**Ptgr3, Prostaglandin reductase-3, Mus musculus [Q8BGC4] (entries 1 to 176 of 353)**

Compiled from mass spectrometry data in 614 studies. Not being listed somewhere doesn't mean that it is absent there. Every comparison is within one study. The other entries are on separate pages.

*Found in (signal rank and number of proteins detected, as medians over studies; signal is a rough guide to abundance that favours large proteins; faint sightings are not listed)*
- immortalized macrophages | rank 270 of 4900 (1 study)
- cultured microglia | rank 420 of 7000 (1 study)
- orthotopic ovarian tumor | rank 160 of 930 (1 study)
- ovary | rank 500 of 6900 (2 studies, 470 to 530)
- microglia | rank 490 of 6300 (7 studies, 36 to 3200)
- granulosa cells | rank 370 of 3200 (1 study)
- intestinal crypts | rank 440 of 4100 (1 study)
- brown adipose tissue | rank 480 of 4300 (11 studies, middle half 370 to 620)
- stomach | rank 690 of 7700 (3 studies, 650 to 850)
- adipose tissue | rank 650 of 6500 (1 study)
- kidney tubules | rank 640 of 6100 (2 studies, 620 to 660)
- right ventricle | rank 620 of 4800 (4 studies, 360 to 690)
- left ventricle | rank 620 of 4700 (6 studies, 380 to 1100)
- right atrium | rank 760 of 5500 (2 studies, 650 to 870)
- intestinal epithelial cells | rank 880 of 7300 (1 study)
- left atrium | rank 760 of 5300 (2 studies, 660 to 870)
- peritoneal exudate cells | rank 760 of 4700 (1 study)
- astrocytes | rank 920 of 6800 (2 studies, 880 to 970)
- distal colon | rank 940 of 6000 (1 study)
- heart | rank 720 of 3500 (34 studies, middle half 560 to 840)
- proximal colon | rank 950 of 5900 (1 study)
- brain endothelial cells | rank 810 of 4300 (5 studies, 500 to 1400)
- gonadal adipose tissue | rank 1000 of 6400 (1 study)
- large intestine | rank 1100 of 7300 (1 study)
- heart infarct border zone | rank 710 of 2900 (1 study)
- liver | rank 880 of 4500 (88 studies, middle half 710 to 1100)
- gastric epithelial cells | rank 880 of 4400 (1 study)
- cortical thymic epithelial cells | rank 750 of 2900 (1 study)
- kidney | rank 970 of 4800 (26 studies, middle half 840 to 1200)
- cortical GFP-negative cells | rank 880 of 3900 (2 studies, 430 to 1300)
- cardiomyocytes | rank 550 of 1600 (4 studies, 320 to 930)
- reprogrammed hepatocytes | rank 860 of 3800 (1 study)
- kidney glomerulus | rank 1300 of 8800 (1 study)
- hepatoma cells | rank 1300 of 8600 (1 study)
- thoracic aorta | rank 1300 of 7900 (1 study)
- peritoneal macrophages | rank 1200 of 6800 (1 study)
- subcutaneous white adipose tissue | rank 1100 of 6100 (3 studies, 1100 to 1600)
- heart left ventricle | rank 790 of 2900 (7 studies, 340 to 1300)
- Hoxb8-derived macrophages | rank 1100 of 5100 (2 studies, 400 to 1800)
- pulmonary artery smooth muscle cells | rank 740 of 2200 (1 study)
- testis | rank 1200 of 5500 (8 studies, middle half 950 to 1500)
- colon epithelial cells | rank 1200 of 5800 (4 studies, 950 to 2900)
- colon epithelium (Mus musculus with Citrobacter rodentium) | rank 1300 of 6300 (1 study)
- blood myeloid cells | rank 1300 of 6000 (1 study)
- preosteoclasts | rank 1200 of 5600 (1 study)
- aortic root | rank 840 of 2400 (1 study)
- ileum | rank 1300 of 6100 (1 study)
- marginal zone B cells | rank 1200 of 4900 (1 study)
- splenic marginal zone B cells | rank 1200 of 4900 (1 study)
- colon (Mus musculus with Citrobacter rodentium) | rank 1200 of 4700 (1 study)
- Y1 cells | rank 1000 of 3400 (1 study)
- alveolar type 2 cells | rank 1100 of 3700 (1 study)
- circle of Willis | rank 1100 of 4000 (1 study)
- nucleus accumbens | rank 1100 of 3600 (2 studies)
- pancreas | rank 1600 of 7400 (2 studies, 1500 to 1700)
- small intestine | rank 1400 of 6000 (2 studies, 1200 to 1600)
- kidney medullary cells | rank 1200 of 4200 (1 study)
- primary hepatocytes | rank 1300 of 4900 (2 studies, 700 to 1900)
- epididymal white adipose tissue | rank 1300 of 4600 (4 studies, 1000 to 2500)
- calvarial osteoblasts | rank 1300 of 4800 (1 study)
- jejunum | rank 1400 of 5400 (3 studies, 1100 to 1800)
- dentate gyrus | rank 1300 of 4700 (1 study)
- olfactory bulb | rank 1200 of 3600 (3 studies, 960 to 2700)
- pancreatic epithelial cells | rank 1400 of 5400 (1 study)
- diaphragm | rank 1500 of 6100 (1 study)
- kidney cortex | rank 800 of 1700 (1 study)
- pancreatic islets | rank 1500 of 5900 (5 studies, 1400 to 2000)
- muscle | rank 1200 of 3500 (1 study)
- subcutaneous adipose tissue | rank 1600 of 6200 (2 studies, 1300 to 1900)
- triceps brachii muscle | rank 890 of 2000 (1 study)
- bone marrow-derived dendritic cells (Mus musculus with Murine coronavirus) | rank 1000 of 2600 (1 study)
- lung | rank 1500 of 5800 (17 studies, middle half 1300 to 1800)
- intestine | rank 1700 of 7600 (3 studies, 1600 to 2300)
- splenic red pulp macrophages | rank 1600 of 6400 (1 study)
- tenocytes | rank 1600 of 6200 (1 study)
- skeletal muscle fibers | rank 880 of 1800 (1 study)
- cecum | rank 1300 of 4200 (1 study)
- liver sinusoidal endothelial cells | rank 1700 of 6500 (1 study)
- B cells | rank 1600 of 6000 (3 studies, 1500 to 2400)
- spleen B cells | rank 1600 of 5900 (2 studies)
- small intestine epithelium | rank 1400 of 4200 (2 studies, 1100 to 1700)
- prostate | rank 1200 of 3100 (2 studies, 1000 to 1400)
- lineage-negative bone marrow cells | rank 1400 of 4000 (1 study)
- bone marrow-derived dendritic cells | rank 1200 of 2900 (2 studies, 910 to 1400)
- activated splenocytes | rank 1500 of 5000 (1 study)
- soleus muscle | rank 1500 of 4500 (6 studies, 1000 to 2000)
- submandibular gland | rank 1400 of 3900 (1 study)
- TtT/GF cells | rank 960 of 2000 (1 study)
- mesangial cells | rank 1300 of 3500 (1 study)
- BV-2 cells | rank 1600 of 5300 (2 studies, 1100 to 2100)
- lymph node fibroblastic reticular cells | rank 1200 of 2800 (1 study)
- forebrain | rank 2000 of 7600 (1 study)
- fetal liver HSPCs | rank 1400 of 3800 (1 study)
- liver endothelial cells | rank 1500 of 4100 (1 study)
- nucleus pulposus | rank 1500 of 4300 (1 study)
- peritoneal mast cells | rank 1600 of 4700 (1 study)
- hepatocytes | rank 1700 of 5300 (4 studies, 410 to 2400)
- colon | rank 1400 of 3400 (11 studies, middle half 1300 to 1600)
- aorta | rank 1600 of 4400 (3 studies, 1500 to 1800)
- ear dermis | rank 1000 of 2000 (1 study)
- rectus femoris muscle | rank 1200 of 2700 (1 study)
- lung neutrophils | rank 1500 of 3800 (1 study)
- MIN6 cells | rank 1800 of 5600 (2 studies, 1700 to 2000)
- gonadal white adipocytes | rank 2200 of 7600 (1 study)
- back skin dermis | rank 1100 of 1900 (1 study)
- spleen | rank 2000 of 6600 (11 studies, middle half 1600 to 2300)
- skeletal muscle | rank 1500 of 3700 (12 studies, middle half 1400 to 1600)
- bone marrow | rank 2000 of 6200 (3 studies, 1700 to 3200)
- spleen T cells | rank 1500 of 3300 (1 study)
- LLC cells | rank 1900 of 5500 (1 study)
- hematopoietic progenitor cells | rank 2000 of 6600 (1 study)
- thymus | rank 2200 of 7800 (3 studies, 1800 to 3200)
- activated CD4+ T cells | rank 1700 of 4600 (2 studies)
- embryonic fibroblasts | rank 2000 of 6400 (20 studies, middle half 1400 to 2400)
- preCFU-E bone marrow progenitors | rank 1700 of 4400 (1 study)
- muscle stem cells | rank 2000 of 5900 (2 studies, 1700 to 2300)
- gastrocnemius muscle | rank 1500 of 3400 (5 studies, 890 to 1800)
- glomeruli | rank 2500 of 9700 (1 study)
- small cell lung cancer cells | rank 1900 of 5700 (1 study)
- glomerulus | rank 1800 of 5100 (4 studies, 1300 to 2300)
- frontal cortex | rank 1900 of 5400 (2 studies, 430 to 3400)
- primary myoblasts | rank 1800 of 5000 (2 studies, 1200 to 2500)
- quadriceps muscle | rank 1700 of 4200 (2 studies)
- mIMCD-3 cells | rank 1900 of 5100 (2 studies, 1200 to 2600)
- tibialis anterior muscle | rank 1200 of 2000 (3 studies, 1100 to 1200)
- sciatic nerve | rank 1800 of 4500 (3 studies, 1500 to 2100)
- visceral adipose tissue | rank 2100 of 6400 (2 studies, 1600 to 2700)
- immortalized bone marrow-derived macrophages | rank 1800 of 4300 (4 studies, 670 to 3900)
- corpus callosum | rank 1900 of 5100 (2 studies, 1100 to 2800)
- pancreatic cancer organoids | rank 1900 of 5100 (1 study)
- spinal cord stem cell cultures | rank 1900 of 4900 (1 study)
- brainstem | rank 1900 of 5000 (2 studies, 1800 to 2000)
- spinal cord | rank 1600 of 3300 (5 studies, 1300 to 1900)
- C2C12 cells | rank 2200 of 6100 (2 studies, 1700 to 2700)
- dorsal root ganglion | rank 2400 of 7600 (2 studies, 2100 to 2700)
- superior mesenteric artery | rank 1400 of 2400 (1 study)
- intestinal organoids | rank 2000 of 5300 (2 studies, 1600 to 2500)
- inhibitory forebrain neurons | rank 1700 of 3800 (1 study)
- sublingual gland | rank 1700 of 3900 (1 study)
- liver-recruited macrophages | rank 1900 of 4600 (1 study)
- Ba/F3 cells | rank 2100 of 5300 (2 studies, 1800 to 2400)
- brain | rank 2200 of 5800 (31 studies, middle half 1900 to 2500)
- thalamus | rank 2700 of 8800 (1 study)
- C2C12 myoblasts | rank 1200 of 1700 (1 study)
- hypothalamus | rank 2300 of 6300 (5 studies, 1900 to 2600)
- cortex | rank 2100 of 5400 (2 studies, 2000 to 2300)
- T cells | rank 2300 of 6100 (3 studies, 1400 to 3300)
- skin fibroblasts | rank 2100 of 5400 (1 study)
- glomerular endothelial cells | rank 1800 of 4000 (1 study)
- CD4+ T cells | rank 2500 of 7100 (7 studies, 1000 to 3900)
- activated T cells | rank 1400 of 2300 (1 study)
- natural killer cells | rank 2000 of 4600 (2 studies, 1700 to 2200)
- mast cells | rank 2400 of 6600 (1 study)
- GT1-7 cells | rank 1800 of 3700 (1 study)
- fibroblasts | rank 2400 of 6400 (2 studies, 1400 to 3400)
- cardiac outflow tract | rank 2400 of 6200 (1 study)
- KP-1 cells | rank 1800 of 3600 (1 study)
- spinal cord neural stem cells | rank 2300 of 5400 (1 study)
- kidney (Mus musculus with Mouse kidney parvovirus) | rank 1400 of 2100 (1 study)
- cerebellum | rank 2300 of 5700 (8 studies, middle half 2100 to 2400)
- 3T3-L1 adipocytes | rank 1700 of 3000 (1 study)
- NCU10K cells | rank 1900 of 3600 (1 study)
- cerebral cortex | rank 2500 of 6300 (11 studies, middle half 1800 to 2700)
- Hepa 1-6 cells | rank 2700 of 7800 (1 study)
- bone marrow-derived macrophages | rank 2400 of 6200 (8 studies, middle half 1600 to 3200)
- naive CD4+ T cells | rank 1900 of 3800 (3 studies, 1700 to 2800)
- cultured hippocampal neurons | rank 2100 of 4400 (1 study)
- alveolar macrophages | rank 2000 of 4000 (1 study)
- lung tumor | rank 2300 of 5000 (2 studies, 2100 to 2400)
- IMG microglial cells | rank 2900 of 7700 (2 studies, 2500 to 3200)
- prefrontal cortex | rank 2500 of 5600 (4 studies, 1500 to 3400)
- cytotoxic T cells | rank 2700 of 6600 (5 studies, 1900 to 3100)
- AML12 cells | rank 2100 of 4100 (3 studies, 1900 to 3400)
- bone marrow neutrophils | rank 2100 of 3800 (2 studies, 1500 to 2600)
- RAW264.7 cells | rank 2500 of 5300 (3 studies, 2400 to 2500)
- neural retina | rank 2700 of 6200 (2 studies, 2400 to 2900)